Title: Proteome of wine yeast Saccharomyces cerevisiae grown at low copper [1-531 of 3189]

Whole-cell proteins were measured in two wine strains of baker's yeast, Saccharomyces cerevisiae, grown with a low copper concentration (0.25 mg/L) in the medium. These strains come from work on why copper tolerance and sulfite tolerance rarely occur together in wine yeasts. Copper tolerance is usually attributed to copies of CUP1, which encodes a copper-binding metallothionein. Sulfite tolerance depends on high expression of SSU1, a sulfite efflux pump. The study found that extra CUP1 copies do not confer copper tolerance in all wine yeasts, because high SSU1 expression causes copper sensitivity.

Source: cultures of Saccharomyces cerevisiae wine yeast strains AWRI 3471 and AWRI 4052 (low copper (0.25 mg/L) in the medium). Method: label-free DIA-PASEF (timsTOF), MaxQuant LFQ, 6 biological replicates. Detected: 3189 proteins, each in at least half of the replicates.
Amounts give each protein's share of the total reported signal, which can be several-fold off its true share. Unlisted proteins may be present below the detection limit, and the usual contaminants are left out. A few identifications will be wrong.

- TDH2 | 3.1%
- ENO2 | 2.4%
- PGK1 | 2.3%
- FBA1 | 1.7%
- ENO1 | 1.5%
- GPM1 | 1.5%
- TDH1 | 1.2%
- CDC19 | 1.2%
- TPI1 | 1%
- TEF1 | 0.89%
- RPP2A | 0.76%
- ADH4 | 0.68%
- SSA2 | 0.65%
- EFB1 | 0.65%
- EFT1 | 0.6%
- PDC1 | 0.59%
- RPS21A | 0.53%
- TDH3 | 0.5%
- RPS17B/RPS17A | 0.45%
- RPS12 | 0.44%
- RPL36B | 0.44%
- SSB1 | 0.44%
- HTB2/HTB1 | 0.44%
- RPP1B | 0.43%
- AHP1 | 0.42%
- MET6 | 0.41%
- RPS19B/RPS19A | 0.4%
- ACT1 | 0.4%
- PDI1 | 0.4%
- RPL17A | 0.4%
- HTA2/HTA1 | 0.39%
- RPS0B/RPS0A | 0.39%
- TMA19 | 0.38%
- PGI1 | 0.37%
- RPS28A/RPS28B | 0.37%
- SHM2 | 0.36%
- RPL12B/RPL12A | 0.36%
- SSA1 | 0.35%
- HMF1 | 0.35%
- RPS6B/RPS6A | 0.34%
- RPL19B/RPL19A | 0.33%
- ECM33 | 0.32%
- RPS29B | 0.32%
- TIF1 | 0.31%
- RPP0 | 0.31%
- GPP1 | 0.31%
- RPL35B/RPL35A | 0.3%
- RPS29A | 0.29%
- ADH3 | 0.29%
- SEC4 | 0.29%
- VAS1 | 0.28%
- RPS5 | 0.28%
- HYP2 | 0.28%
- TSA1 | 0.27%
- IPP1 | 0.27%
- KTR4 | 0.26%
- RPS15 | 0.26%
- RPL22A | 0.26%
- CPR1 | 0.26%
- ADH1 | 0.26%
- RPL23B/RPL23A | 0.26%
- RPL13B | 0.26%
- COF1 | 0.26%
- EGD2 | 0.26%
- STM1 | 0.25%
- TAL1 | 0.25%
- YEF3 | 0.25%
- HSP26 | 0.24%
- SAM2 | 0.24%
- TSL1 | 0.24%
- ILV5 | 0.23%
- CCE1 | 0.23%
- ADE6 | 0.23%
- RPL34A/RPL34B | 0.23%
- SFB2 | 0.23%
- RPS21B | 0.23%
- RPS18B/RPS18A | 0.23%
- RPP2B | 0.22%
- RPL24A | 0.22%
- RPL4A/RPL4B | 0.22%
- RPS26B/RPS26A | 0.21%
- RPS27B/RPS27A | 0.21%
- HCR1 | 0.21%
- BMH1 | 0.21%
- PMA1 | 0.21%
- RPL14B/RPL14A | 0.21%
- BFR1 | 0.21%
- RPL31B | 0.21%
- RPS4B/RPS4A | 0.2%
- VAC8 | 0.2%
- ARG1 | 0.2%
- RPL32 | 0.2%
- PIL1 | 0.2%
- MET17 | 0.2%
- RPS25A/RPS25B | 0.2%
- RPS13 | 0.19%
- WRS1 | 0.19%
- BGL2 | 0.19%
- RPS3 | 0.19%
- RPL11B/RPL11A | 0.19%
- ADE1 | 0.19%
- MDL1 | 0.19%
- RPL10 | 0.18%
- RPL38 | 0.18%
- MMF1 | 0.18%
- EGD1 | 0.18%
- RPS7A | 0.18%
- RPL8B | 0.18%
- HXK2 | 0.18%
- PFK2 | 0.18%
- VTC4 | 0.18%
- ASC1 | 0.17%
- RPS8B/RPS8A | 0.17%
- RPL2B/RPL2A | 0.17%
- VMA4 | 0.17%
- OYE2 | 0.17%
- PAB1 | 0.17%
- RET2 | 0.17%
- RPS14A/RPS14B | 0.16%
- GND1 | 0.16%
- CYB2 | 0.16%
- RPL28 | 0.16%
- HXK1 | 0.16%
- RPS24B/RPS24A | 0.16%
- RPS10A/RPS10B | 0.16%
- LSP1 | 0.16%
- SSE1 | 0.16%
- HEM13 | 0.16%
- TEL1 | 0.15%
- RRF1 | 0.15%
- OLA1 | 0.15%
- RPL5 | 0.15%
- RPL7B/RPL7A | 0.14%
- YHR020W | 0.14%
- RPL18B/RPL18A | 0.14%
- GSP1/GSP2 | 0.14%
- MBF1 | 0.14%
- CPR6 | 0.14%
- VMA5 | 0.14%
- SLY1 | 0.14%
- RPS11B/RPS11A | 0.14%
- SUI1 | 0.14%
- BRE1 | 0.14%
- CYS3 | 0.14%
- MRPL3 | 0.13%
- MNP1 | 0.13%
- ABF2 | 0.13%
- FAS2 | 0.13%
- LYS9 | 0.13%
- NPL3 | 0.13%
- IMD3 | 0.13%
- GDI1 | 0.13%
- RPL20B/RPL20A | 0.13%
- RPS20 | 0.13%
- RPL25 | 0.13%
- CCT4 | 0.13%
- RPL1B/RPL1A | 0.13%
- GDH1 | 0.13%
- TIF5 | 0.13%
- LYS1 | 0.13%
- SSC1 | 0.13%
- VMA2 | 0.12%
- RPS23B/RPS23A | 0.12%
- HSP10 | 0.12%
- SES1 | 0.12%
- PEP4 | 0.12%
- CYS4 | 0.12%
- CSL4 | 0.12%
- RPS1B | 0.12%
- ANB1 | 0.12%
- YNL208W | 0.12%
- RPL27A/RPL27B | 0.12%
- LYS20 | 0.12%
- SWM2 | 0.12%
- PSA1 | 0.12%
- PDC5 | 0.12%
- RPL9A | 0.12%
- ADK1 | 0.12%
- SEC53 | 0.12%
- ADE17 | 0.12%
- SAH1 | 0.12%
- RPL26B/RPL26A | 0.12%
- ARO4 | 0.11%
- POR1 | 0.11%
- RPS7B | 0.11%
- RPP1A | 0.11%
- VMA1 | 0.11%
- KAR2 | 0.11%
- HSP60 | 0.11%
- RPL6A | 0.11%
- BCY1 | 0.11%
- GAS1 | 0.11%
- GLK1 | 0.11%
- RNR4 | 0.11%
- SLK19 | 0.11%
- HIS4 | 0.11%
- RPS31/RPL40B/RPL40A/… | 0.11%
- MET3 | 0.11%
- LEU2 | 0.11%
- TOH1 | 0.11%
- SSS1 | 0.11%
- RPS2 | 0.11%
- NAP1 | 0.11%
- GLN1 | 0.1%
- SSZ1 | 0.1%
- ACS2 | 0.1%
- NSR1 | 0.1%
- DUS1 | 0.1%
- THI21 | 0.1%
- RPL3 | 0.1%
- HSC82 | 0.1%
- NUP116 | 0.1%
- THI4 | 0.1%
- RIM1 | 0.099%
- RTN1 | 0.098%
- SGT2 | 0.098%
- TRR1 | 0.097%
- AAH1 | 0.097%
- ARC1 | 0.096%
- VPS3 | 0.096%
- LSB1 | 0.095%
- TOS1 | 0.095%
- MAM33 | 0.095%
- CAR2 | 0.094%
- RPL15A | 0.094%
- RPL43B/RPL43A | 0.094%
- PDR12 | 0.094%
- INO1 | 0.094%
- BAT1 | 0.093%
- SER1 | 0.093%
- WTM1 | 0.093%
- SBP1 | 0.093%
- HHF1 | 0.093%
- PUS7 | 0.093%
- SPP41 | 0.093%
- NTF2 | 0.092%
- RPS22B/RPS22A | 0.091%
- KRS1 | 0.09%
- TYS1 | 0.09%
- ERG26 | 0.089%
- HHT1 | 0.089%
- ATM1 | 0.089%
- DED1 | 0.088%
- EEB1 | 0.088%
- ADE13 | 0.088%
- PHO3 | 0.087%
- ATP2 | 0.087%
- TEF4 | 0.087%
- ARO7 | 0.086%
- RPN10 | 0.086%
- RPL16B | 0.086%
- PRR1 | 0.085%
- RPL6B | 0.084%
- HMO1 | 0.082%
- YRA1 | 0.082%
- TFB3 | 0.082%
- TIM9 | 0.082%
- ERG11 | 0.082%
- SOD1 | 0.082%
- ARO1 | 0.081%
- LYS12 | 0.081%
- GPD1 | 0.081%
- NHP6A | 0.08%
- ERG20 | 0.08%
- RQT4 | 0.08%
- AIM45 | 0.079%
- MVD1 | 0.079%
- RPS9B/RPS9A | 0.078%
- SIP4 | 0.078%
- NGR1 | 0.078%
- ALD6 | 0.078%
- PEX14 | 0.077%
- FAT1 | 0.077%
- CRN1 | 0.076%
- FSH1 | 0.075%
- MCK1 | 0.075%
- RPL33A | 0.075%
- HRI1 | 0.074%
- DED81 | 0.074%
- GAR1 | 0.073%
- THI13/THI11/THI5/… | 0.073%
- DSL1 | 0.073%
- HOM6 | 0.073%
- FPR3 | 0.073%
- THR4 | 0.073%
- TY2B-DR2/TY2B-OR1/TY2B-DR3/… | 0.072%
- SNU13 | 0.072%
- NCP1 | 0.072%
- ABZ1 | 0.071%
- ADO1 | 0.071%
- ADE57 | 0.071%
- CCW14 | 0.071%
- TKL1 | 0.07%
- POL1 | 0.07%
- HEM14 | 0.07%
- COX6 | 0.069%
- TOM70 | 0.069%
- PFK1 | 0.068%
- ASN1 | 0.068%
- ERG6 | 0.068%
- STP3 | 0.068%
- ARI1 | 0.067%
- SCW4 | 0.067%
- APA1 | 0.067%
- HSP104 | 0.067%
- TIF3 | 0.067%
- ADE3 | 0.066%
- EXG1 | 0.066%
- HSP150 | 0.066%
- RPA34 | 0.066%
- ARA1 | 0.066%
- OLE1 | 0.066%
- PLB2 | 0.066%
- PST1 | 0.066%
- VPS4 | 0.065%
- SAM1 | 0.065%
- ILV6 | 0.064%
- SER33 | 0.064%
- TIF34 | 0.064%
- HSP31 | 0.064%
- GUS1 | 0.064%
- FMP40 | 0.063%
- PST2 | 0.063%
- FAS1 | 0.062%
- VMA10 | 0.062%
- PDB1 | 0.062%
- MCR1 | 0.062%
- YNL134C | 0.062%
- MRP8 | 0.061%
- SPA2 | 0.061%
- SIS1 | 0.061%
- PDA1 | 0.061%
- RPS1A | 0.061%
- ATP1 | 0.061%
- PDX3 | 0.06%
- PEP1 | 0.06%
- FAL1 | 0.06%
- VMA7 | 0.06%
- PNC1 | 0.06%
- CDC48 | 0.059%
- BLM10 | 0.059%
- YPL150W | 0.059%
- RNR2 | 0.059%
- PDR1 | 0.059%
- MAE1 | 0.059%
- NOP56 | 0.059%
- RPG1 | 0.059%
- LAT1 | 0.059%
- SEC72 | 0.059%
- MET22 | 0.058%
- CTF8 | 0.058%
- PRB1 | 0.057%
- ECM16 | 0.057%
- ABP1 | 0.057%
- SER3 | 0.056%
- FPR1 | 0.056%
- YHR112C | 0.056%
- ARC15 | 0.056%
- TY1B-NL1/TY1A-NL1 | 0.056%
- CTT1 | 0.055%
- ILV1 | 0.055%
- RPT6 | 0.055%
- ATP16 | 0.055%
- CYB5 | 0.055%
- LYS4 | 0.055%
- LIA1 | 0.054%
- RPL17B | 0.054%
- YGP1 | 0.054%
- ERG13 | 0.054%
- RPL24B | 0.054%
- HBN1 | 0.053%
- NNR1 | 0.053%
- RPN8 | 0.053%
- HRP1 | 0.053%
- YLR419W | 0.053%
- IDH1 | 0.053%
- VPH1 | 0.053%
- PLB1 | 0.053%
- ACO1 | 0.052%
- LYS21 | 0.052%
- CLC1 | 0.052%
- SSO2 | 0.052%
- PCT1 | 0.051%
- RDL1 | 0.051%
- SRO9 | 0.051%
- RPS16B/RPS16A | 0.051%
- MDH3 | 0.051%
- MDH1 | 0.051%
- NIP1 | 0.051%
- PGM2 | 0.05%
- PRX1 | 0.05%
- TOM22 | 0.05%
- PAA1 | 0.05%
- GCV3 | 0.05%
- YMR315W | 0.05%
- RPL16A | 0.05%
- ARF1 | 0.05%
- SFH5 | 0.05%
- CCT2 | 0.05%
- HEM15 | 0.049%
- ATP5 | 0.049%
- TIF35 | 0.049%
- TPM1 | 0.049%
- GRS1 | 0.049%
- IMD2 | 0.049%
- TRP5 | 0.048%
- MGE1 | 0.048%
- DLD3 | 0.048%
- ADE4 | 0.047%
- FAA4 | 0.047%
- THS1 | 0.047%
- SWI3 | 0.047%
- MET14 | 0.046%
- ERG10 | 0.046%
- VMA13 | 0.046%
- HOM2 | 0.046%
- HXT3 | 0.045%
- CDC33 | 0.045%
- ILV3 | 0.045%
- GPP2 | 0.045%
- DUG1 | 0.045%
- LEU1 | 0.045%
- THI20 | 0.045%
- RPL30 | 0.045%
- PGS1 | 0.045%
- UGA1 | 0.045%
- NAM9 | 0.044%
- NHP6B | 0.044%
- PHO13 | 0.044%
- SCP160 | 0.044%
- AAT2 | 0.043%
- GPD2 | 0.043%
- YPR1 | 0.043%
- GLO3 | 0.043%
- ZUO1 | 0.043%
- RIB3 | 0.043%
- TMA17 | 0.043%
- ARO8 | 0.043%
- COP1 | 0.043%
- YPT52 | 0.043%
- NSP1 | 0.042%
- CPR3 | 0.042%
- CIT1 | 0.042%
- TIM11 | 0.042%
- YOR1 | 0.042%
- TOM5 | 0.042%
- UGP1 | 0.042%
- TIF6 | 0.042%
- STI1 | 0.042%
- SUB2 | 0.042%
- YKE2 | 0.041%
- SIL1 | 0.041%
- RCR1 | 0.041%
- RAD23 | 0.041%
- USO1 | 0.041%
- IDP1 | 0.041%
- IDH2 | 0.041%
- NPL6 | 0.04%
- ARO3 | 0.04%
- ADE2 | 0.04%
- MDY2 | 0.04%
- FRD1 | 0.04%
- RBK1 | 0.04%
- GUK1 | 0.04%
- MHO1 | 0.04%
- URA2 | 0.04%
- DPS1 | 0.04%
- MIA40 | 0.04%
- TUB2 | 0.039%
- TPS1 | 0.039%
- ERG1 | 0.039%
- GCV2 | 0.039%
- PMI40 | 0.039%
- PAN1 | 0.039%
- MLC1 | 0.039%
- APE3 | 0.038%
- GVP36 | 0.038%
- RPL21A | 0.038%
- UBC1 | 0.038%
- PUB1 | 0.038%
- APE1 | 0.038%
- ATP7 | 0.038%
- MET5 | 0.038%
- YPT7 | 0.038%
- GAS5 | 0.038%
- CPR5 | 0.037%
- YGL039W | 0.037%
- MSS116 | 0.037%
- ARO2 | 0.037%
- QCR7 | 0.037%
- RGA2 | 0.037%
- CDC60 | 0.037%
- SAC6 | 0.037%
- ADE12 | 0.037%
- YJL055W | 0.036%
- GCD11 | 0.036%
- ERG9 | 0.036%
- LPD1 | 0.036%
- LAM6 | 0.036%
- LEU4 | 0.036%
- MSC1 | 0.036%
- PBP1 | 0.036%
- PYC2 | 0.036%
- STU2 | 0.036%
- DBP10 | 0.035%
- VPS33 | 0.035%
- DAK1 | 0.035%
- IMH1 | 0.035%
- PHO8 | 0.035%
- PRM15 | 0.035%
- RVS161 | 0.035%
- MGR3 | 0.035%
- SHP1 | 0.035%
- LSC1 | 0.034%
- ILV2 | 0.034%
- CDC37 | 0.034%
- CDC10 | 0.034%
- SWS2 | 0.034%
- SCS2 | 0.034%
- SEC22 | 0.034%
- GPX2 | 0.034%
- UBA1 | 0.034%
- SEC31 | 0.034%
- ARP3 | 0.033%
- LSB3 | 0.033%
- RHO1 | 0.033%
- ILS1 | 0.033%
- UTP22 | 0.033%
- RPL9B | 0.033%
- RPC19 | 0.033%
- EMI2 | 0.033%

Glycolytic enzymes dominate the top of the list: glyceraldehyde-3-phosphate dehydrogenase, enolase, phosphoglycerate kinase, aldolase, phosphoglycerate mutase, pyruvate kinase and triosephosphate isomerase. Pyruvate decarboxylase also ranks high, as expected for fermenting yeast, as does alcohol dehydrogenase 4. Translation elongation factors, many ribosomal proteins and the chaperones SSA1, SSA2 and SSB1 follow. The list combines two genetically distinct strains.